# COPS2 – COP9 signalosome subunit 2, Chlorocebus sabaeus

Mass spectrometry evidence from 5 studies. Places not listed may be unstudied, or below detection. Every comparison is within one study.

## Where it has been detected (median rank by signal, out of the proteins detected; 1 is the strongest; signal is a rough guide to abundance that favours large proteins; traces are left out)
* COS-7 cells; rank 1600 of 7900 (1 study)
* Vero E6 cells (Chlorocebus sabaeus with Severe acute respiratory syndrome coronavirus 2); rank 1400 of 4300 (4 studies, 970 to 2000)
* Vero E6 cells; rank 2200 of 5100 (2 studies, 2200 to 2300)